CK02656 (Uncharacterized protein, isoform B), Drosophila melanogaster

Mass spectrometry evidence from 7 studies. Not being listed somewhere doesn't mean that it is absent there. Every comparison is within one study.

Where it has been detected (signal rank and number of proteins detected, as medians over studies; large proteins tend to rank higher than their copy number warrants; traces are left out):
prepupa; no. 1100 of 6900 (1 study)
larva; no. 1000 of 5100 (2 studies, 980 to 1000)
head; no. 960 of 3800 (1 study)
flight muscle; no. 770 of 2200 (1 study)
testis; no. 2500 of 5700 (1 study)

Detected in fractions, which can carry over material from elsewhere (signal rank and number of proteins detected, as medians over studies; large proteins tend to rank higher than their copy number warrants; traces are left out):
L2-4 cells, final pellet; no. 770 of 3300 (1 study)
L2-4 cells, membranes; no. 870 of 3900 (1 study)

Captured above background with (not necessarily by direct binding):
anti-GFP pull-downs from Drosophila S2 cells vs anti-GFP pull-downs from Drosophila S2 cells expressing GFP | detour:GFP pull-down vs GFP alone | 4.9-fold (n=3)